Title: Glycine max Fe2OG dioxygenase domain-containing protein (A0A0R4J2N8)

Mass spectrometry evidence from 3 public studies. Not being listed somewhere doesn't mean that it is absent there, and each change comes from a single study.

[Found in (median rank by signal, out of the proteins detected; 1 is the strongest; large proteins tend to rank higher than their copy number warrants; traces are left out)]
• alternative protein food	rank 1600 of 4300 (1 study)
• seed	rank 1400 of 3500 (1 study)
• leaf	rank 2800 of 7200 (1 study)